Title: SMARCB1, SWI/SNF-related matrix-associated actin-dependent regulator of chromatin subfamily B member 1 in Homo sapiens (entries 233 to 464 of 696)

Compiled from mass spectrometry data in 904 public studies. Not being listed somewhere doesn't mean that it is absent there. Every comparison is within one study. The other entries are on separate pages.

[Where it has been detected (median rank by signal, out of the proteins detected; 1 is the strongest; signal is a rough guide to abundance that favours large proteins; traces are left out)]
cervical squamous cell carcinoma cells: rank 2300 of 6300 (1 study)
osteosarcoma cells: rank 2500 of 7100 (1 study)
HFFF-TERT fibroblasts (Homo sapiens with human cytomegalovirus): rank 2200 of 5800 (1 study)
T-REx-293 cells: rank 2500 of 7100 (2 studies, 2200 to 2700)
DKFZ-BT66 cells: rank 2200 of 5700 (1 study)
tonsil: rank 2100 of 5000 (1 study)
naive T cells: rank 2200 of 5400 (1 study)
neural stem cell spheroids: rank 1500 of 2600 (1 study)
UT-7 cells: rank 2200 of 5900 (1 study)
EGI-1 cells: rank 2200 of 5800 (1 study)
HMy2.C1R cells: rank 2600 of 7700 (1 study)
HepG2 cells: rank 2400 of 6400 (18 studies, middle half 2000 to 2900)
2102Ep cells: rank 1700 of 3200 (1 study)
HUVEC: rank 2600 of 7500 (4 studies, 2200 to 3900)
stem cell-derived cerebral organoids: rank 2200 of 5600 (1 study)
EBC-1 cells: rank 2500 of 7100 (1 study)
endothelial colony forming cells: rank 2700 of 8300 (1 study)
A549-ACE2 cells: rank 2200 of 5700 (3 studies, 2100 to 2500)
olfactory mucosa: rank 1700 of 3300 (1 study)
A549-ACE2 cells (Homo sapiens with Severe acute respiratory syndrome coronavirus 2): rank 2200 of 5700 (3 studies, 2200 to 2600)
MCF7 and T47D cells: rank 2600 of 7400 (1 study)
RC-K8 cells: rank 2600 of 7800 (1 study)
PLB-985 cells: rank 2300 of 5900 (1 study)
dermal microvascular endothelial cells: rank 2400 of 6700 (2 studies, 1800 to 3100)
SK-N-BE(2) cells (Homo sapiens with Human alphaherpesvirus 3): rank 2300 of 5600 (1 study)
Kasumi-1 cells: rank 2000 of 4500 (3 studies, 1500 to 2300)
293T cells: rank 2600 of 7600 (1 study)
22Rv1 cells: rank 2200 of 5200 (7 studies, 1200 to 4300)
LM3 cells: rank 2200 of 5300 (1 study)
A549 cells (Homo sapiens with Influenza B virus): rank 2200 of 5300 (1 study)
soleus muscle: rank 2300 of 5800 (1 study)
LNCaP cells: rank 2400 of 6300 (5 studies, 2200 to 2800)
EOL-1 cells: rank 2300 of 5900 (1 study)
NCI-H1568 cells: rank 2600 of 7200 (1 study)
midbrain organoids: rank 2000 of 4400 (2 studies, 1500 to 2600)
SW1463 cells: rank 2800 of 8600 (1 study)
iPSC-derived dopaminergic neurons: rank 2900 of 8800 (1 study)
BeWo b30 cells: rank 2000 of 4000 (1 study)
cultured cancer cells: rank 2800 of 8300 (1 study)
thymus: rank 1700 of 3100 (1 study)
Mono-Mac-6 cells: rank 2400 of 6000 (1 study)
MDA-MB-468 cells: rank 2500 of 6700 (3 studies, 2500 to 2900)
MAST109 cells: rank 2900 of 8700 (1 study)
NB4 cells: rank 2400 of 6000 (1 study)
AMO-1 cells: rank 2300 of 5300 (1 study)
CD4+CCR6+ T cells: rank 2200 of 5000 (1 study)
OECM-1 cells: rank 2500 of 6700 (1 study)
U937 cells: rank 2400 of 5800 (5 studies, 1400 to 3300)
KM12L4a cells: rank 2300 of 5600 (1 study)
A375R cells: rank 2300 of 5600 (1 study)
SK-N-SH cells: rank 1800 of 3300 (1 study)
MelJuSo cells: rank 2200 of 5000 (2 studies, 1800 to 2700)
HBLAK cells: rank 1500 of 2400 (1 study)
HaCaT cells: rank 2400 of 5800 (5 studies, 1700 to 3900)
JHOC-5 cells: rank 2600 of 6900 (2 studies, 1800 to 3400)
SIG-M5 cells: rank 2400 of 5800 (1 study)
OCI-AML2 cells: rank 2300 of 5200 (2 studies)
cardiac organoids: rank 2300 of 5200 (2 studies, 1700 to 2800)
Mast97 cells: rank 2900 of 8700 (1 study)
pluripotent stem cell-derived neurons: rank 2000 of 4100 (1 study)
LS174T cells: rank 2200 of 4700 (2 studies)
PC-3 and PC-3M cells: rank 1600 of 2600 (1 study)
BJ-5ta cells: rank 2500 of 6400 (1 study)
H4 cells: rank 2300 of 5100 (1 study)
pancreatic neuroendocrine neoplasm: rank 2700 of 7000 (1 study)
KG-1 cells: rank 2500 of 6000 (1 study)
adrenal gland: rank 2700 of 6900 (2 studies, 1800 to 3500)
JeKo-1 cells: rank 2400 of 5500 (1 study)
THP-1 cells (Homo sapiens with Semliki Forest virus): rank 2200 of 4900 (1 study)
MM6 cells: rank 2500 of 5900 (1 study)
BEAS-2B cells: rank 2300 of 5100 (2 studies, 1500 to 3100)
gastric cancer cell lines: rank 2800 of 7500 (1 study)
iPSC-derived midbrain dopaminergic neurons: rank 2700 of 6800 (2 studies, 2000 to 3300)
ovarian tumor: rank 2800 of 7300 (3 studies, 2500 to 3300)
ovarian clear cell carcinoma cells: rank 2500 of 6100 (1 study)
OCI-AML5 cells: rank 2500 of 5900 (1 study)
OCI-Ly1 cells: rank 2900 of 7900 (1 study)
SNU-387 cells: rank 2600 of 6300 (2 studies, 2300 to 2900)
ARPE-19 cells: rank 2600 of 6600 (2 studies, 2200 to 3100)
KG-1a cells: rank 2500 of 6000 (1 study)
mature monocyte-derived dendritic cells (Homo sapiens with human herpesvirus 1): rank 2000 of 3800 (1 study)
OCI-AML3 cells: rank 2100 of 4300 (3 studies, 1800 to 2700)
differentiated neural progenitor cells: rank 2500 of 5900 (1 study)
SET-2 cells: rank 2500 of 5900 (1 study)
KCNR cells: rank 3100 of 8700 (1 study)
liver metastasis: rank 2800 of 7000 (1 study)
SKM-1 cells: rank 2500 of 6000 (1 study)
skin fibroblasts: rank 2200 of 4400 (3 studies, 710 to 2300)
Ewing sarcoma xenograft tumors (Homo sapiens with Mus musculus): rank 2500 of 5600 (1 study)
lentoid bodies: rank 3100 of 8700 (1 study)
differentiated neurons: rank 1900 of 3200 (1 study)
fibroblasts (Homo sapiens with human cytomegalovirus): rank 2700 of 6600 (1 study)
PC-3 cells: rank 2700 of 6600 (8 studies, middle half 2500 to 3100)
KM12SM cells: rank 2700 of 6700 (1 study)
luminal progenitor cells: rank 2500 of 5800 (1 study)
SCaBER cells: rank 2400 of 5400 (1 study)
HBEC3-KT cells: rank 2300 of 4600 (1 study)
lung tumor: rank 2500 of 5700 (4 studies, 2300 to 2800)
MEG-01 cells: rank 2900 of 7300 (2 studies, 1700 to 4000)
BE(2)-C cells: rank 2500 of 5400 (2 studies, 2200 to 2700)
K029A cells: rank 2700 of 6300 (1 study)
DLD-1 cells: rank 2300 of 4600 (7 studies, 1200 to 3100)
glioma stem cells: rank 3100 of 8500 (2 studies, 2500 to 3700)
RD cells (Homo sapiens with Enterovirus A71): rank 1700 of 2600 (1 study)
choroid plexus organoids: rank 2700 of 6300 (1 study)
OE19 cells: rank 1900 of 3200 (1 study)
lymphoma cell lines: rank 3200 of 9100 (1 study)
monocytes: rank 1900 of 3100 (2 studies, 1500 to 2300)
SCC-25 cells: rank 1900 of 3300 (1 study)
exocrine pancreas: rank 2800 of 6700 (1 study)
naive B cells: rank 2000 of 3300 (2 studies, 870 to 3000)
breast tumor: rank 2300 of 4700 (4 studies, 1400 to 3200)
stem cell-derived cardiomyocyte aggregates: rank 2100 of 4000 (1 study)
OCI cells: rank 1800 of 2900 (1 study)
A431/CCKBR cells: rank 2000 of 3500 (1 study)
A549 cells: rank 2800 of 6700 (20 studies, middle half 2500 to 3300)
colorectal adenoma: rank 2500 of 5200 (2 studies, 1500 to 3500)
iPSC-derived astrocytes: rank 2800 of 6800 (4 studies, 1600 to 3900)
aortic endothelial cells: rank 3200 of 8600 (1 study)
naive pluripotent stem cells: rank 2300 of 4300 (1 study)
GAMG cells: rank 2900 of 7000 (2 studies, 2300 to 3500)
A549 cells (Homo sapiens with Severe acute respiratory syndrome coronavirus 2): rank 2700 of 6000 (2 studies, 2400 to 3000)
brain endothelial cells: rank 3200 of 8500 (1 study)
skeletal muscle fibers: rank 2000 of 3200 (1 study)
hematopoietic stem cells: rank 2100 of 3500 (1 study)
pancreatic cancer cells: rank 2900 of 7000 (2 studies, 2700 to 3100)
KM12C cells: rank 2900 of 6800 (1 study)
RKO cells: rank 2700 of 5900 (7 studies, 1900 to 3800)
CD8+ T cell clones: rank 1900 of 2800 (1 study)
CD4+ CAR-T cells: rank 2500 of 5100 (1 study)
mature monocyte-derived dendritic cells (Homo sapiens with human herpesvirus 2): rank 2200 of 3800 (1 study)
HepAD38 cells: rank 2300 of 4400 (1 study)
AC16 cells (Homo sapiens with Severe acute respiratory syndrome coronavirus 2): rank 2300 of 4400 (1 study)
SCC13 cells: rank 2300 of 4400 (1 study)
GSC456 glioblastoma stem cells: rank 3000 of 7000 (1 study)
Capan-2 cells: rank 2500 of 4900 (1 study)
U-87 MG cells: rank 3200 of 7900 (2 studies, 2700 to 3600)
iPSC-derived cardioids: rank 2400 of 4600 (1 study)
urothelial tumoroids: rank 2200 of 3800 (1 study)
ML-2 cells: rank 2700 of 5800 (1 study)
SK-N-SH cells (Homo sapiens with Japanese encephalitis virus): rank 2000 of 3200 (1 study)
SD-1 cells: rank 2700 of 5700 (1 study)
neuroblastoma cells: rank 2200 of 3800 (1 study)
HFF-1 cells: rank 3000 of 7200 (2 studies, 2500 to 3600)
iPSC-derived retinal pigment epithelium: rank 3100 of 7600 (1 study)
SK-MEL-239 cells: rank 2500 of 4700 (1 study)
SK-HEP-1 cells: rank 2200 of 3600 (1 study)
kidney endothelial cells: rank 3300 of 8500 (1 study)
iPSC-derived microglia: rank 3000 of 6700 (2 studies, 2900 to 3000)
Caco-2 cells: rank 2600 of 5200 (5 studies, 1400 to 3900)
Huh7 xenograft tumor (Homo sapiens with Mus musculus): rank 2400 of 4400 (1 study)
cancer cell lines: rank 3000 of 6900 (2 studies, 2900 to 3100)
urothelial tumor cells: rank 2200 of 3700 (1 study)
ovarian carcinoma: rank 2400 of 4400 (1 study)
cartilage chondrocytes: rank 2000 of 3100 (1 study)
mature monocyte-derived dendritic cells: rank 2200 of 3800 (1 study)
NCI-H1650 cells: rank 2100 of 3300 (1 study)
HLE-B3 cells: rank 2500 of 4600 (1 study)
umbilical vein endothelial cells: rank 2800 of 5900 (3 studies, 2000 to 4000)
Caco-2 cells (Homo sapiens with Severe acute respiratory syndrome coronavirus 2): rank 2600 of 5100 (4 studies, 1900 to 2600)
VL-17A cells: rank 2900 of 6100 (1 study)
pericytes: rank 3000 of 6500 (1 study)
HPAC cells: rank 2900 of 6100 (1 study)
pancreatic islets: rank 2800 of 5800 (2 studies, 2700 to 2900)
testis: rank 2800 of 5700 (1 study)
CuFi-5 cells: rank 2200 of 3700 (1 study)
prostate cancer organoids: rank 3100 of 7100 (1 study)
A2780 cells: rank 3200 of 7300 (3 studies, 2200 to 4200)
iPSC-derived midbrain progenitor cells: rank 3000 of 6700 (1 study)
glioblastoma primary cells: rank 2100 of 3200 (1 study)
mesenchymal stem cells: rank 3100 of 6900 (2 studies, 3000 to 3100)
patient-derived glioblastoma cells: rank 2400 of 4100 (1 study)
KM12 cells: rank 3000 of 6700 (1 study)
SK-N-SH cells (Homo sapiens with West Nile virus): rank 2100 of 3200 (1 study)
hTERT RPE-1 cells: rank 3300 of 7800 (2 studies, 3200 to 3300)
transplanted colon organoids: rank 2600 of 4700 (1 study)
lung endothelial cells: rank 3400 of 8500 (1 study)
cancer-associated fibroblasts: rank 3100 of 6700 (2 studies, 2600 to 3500)
monocyte-derived mature dendritic cells (Homo sapiens with Human alphaherpesvirus 1): rank 2300 of 3900 (1 study)
low-density neutrophils: rank 2100 of 3200 (1 study)
GP2d cells: rank 3000 of 6200 (1 study)
organotypic epidermis: rank 3100 of 6700 (1 study)
monocyte-derived mature dendritic cells (Homo sapiens with Human alphaherpesvirus 2): rank 2300 of 3900 (1 study)
A549-hACE2 cells (Homo sapiens with Severe acute respiratory syndrome coronavirus 2): rank 3100 of 6700 (1 study)
AGS cells: rank 2700 of 5300 (3 studies, 2600 to 3300)
MDA-MB-231 cells: rank 2600 of 4900 (23 studies, middle half 2000 to 2800)
pericytes (Homo sapiens with Human immunodeficiency virus 1 with Severe acute respiratory syndrome coronavirus 2): rank 3100 of 6500 (1 study)
HFFF-TERT fibroblasts (Homo sapiens with Vaccinia virus): rank 3200 of 6900 (2 studies, 2600 to 3800)
HFFF-TERT fibroblasts: rank 3200 of 6900 (2 studies, 2600 to 3800)
A549-hACE2 cells: rank 3100 of 6700 (1 study)
osteoblasts: rank 3200 of 7100 (1 study)
OV231 cells: rank 3300 of 7200 (1 study)
monocyte-derived mature dendritic cells: rank 2400 of 3900 (1 study)
LS1034 cells: rank 3400 of 7900 (1 study)
blood neutrophils: rank 2400 of 4000 (5 studies, 1900 to 3000)
kidney tubules: rank 2700 of 5000 (1 study)
bone marrow mesenchymal stem cells: rank 3300 of 7100 (1 study)
colorectal cancer organoids: rank 3100 of 6200 (1 study)
pericytes (Homo sapiens with Severe acute respiratory syndrome coronavirus 2): rank 3100 of 6500 (1 study)
SK-OV-3 cells: rank 2700 of 4900 (2 studies, 2500 to 2900)
iPSC-derived macrophages: rank 3300 of 7200 (2 studies, 2500 to 4200)
exocrine pancreas parenchyma: rank 3000 of 5900 (1 study)
articular chondrocytes: rank 3300 of 7200 (1 study)
pancreatic tumor epithelium: rank 2200 of 3200 (1 study)
MRC-5 cells: rank 2400 of 3500 (1 study)
HFFF-TERT fibroblasts (Homo sapiens with Human betaherpesvirus 5): rank 3300 of 7000 (2 studies, 2700 to 4000)
dental pulp stem cells: rank 2600 of 4400 (1 study)
skin: rank 2800 of 5100 (2 studies, 2600 to 3100)
pheochromocytoma cells: rank 2400 of 3600 (1 study)
neuroepithelial stem cells: rank 2300 of 3200 (1 study)
RPE1 cells: rank 2800 of 5100 (2 studies, 2300 to 3400)
keratinocytes: rank 2800 of 4900 (1 study)
HFFF2 cells (Homo sapiens with Human betaherpesvirus 5): rank 3300 of 6800 (1 study)
lung: rank 3400 of 7300 (4 studies, 2900 to 3800)
MIA PaCa-2 cells: rank 3300 of 7000 (3 studies, 2800 to 3600)
THP-1 macrophages: rank 3000 of 5500 (5 studies, 2400 to 4700)
liver endothelial cells: rank 3700 of 8400 (1 study)
SUM159PT cells: rank 3000 of 5600 (5 studies, 1500 to 3800)
enteroids: rank 3200 of 6300 (1 study)
colorectal tumor: rank 3200 of 6100 (3 studies, 2800 to 3500)
RCC4 cells: rank 3200 of 6300 (1 study)
proximal tubular epithelial cells: rank 3200 of 6400 (1 study)
breast: rank 3300 of 6600 (2 studies, 2200 to 4400)
nasal mucosa: rank 2600 of 4000 (1 study)
cholangiocytes: rank 3500 of 7500 (1 study)
OE33 cells: rank 2800 of 4600 (2 studies, 2400 to 3100)
SNU-C5 cells (Homo sapiens with Escherichia coli): rank 3900 of 9100 (1 study)
SNU-C5 cells: rank 3700 of 8000 (1 study)
valve interstitial cells: rank 3600 of 7600 (1 study)
tumor: rank 3200 of 6200 (1 study)
foreskin fibroblasts: rank 3500 of 7200 (1 study)
pelvis bone marrow: rank 3100 of 5500 (1 study)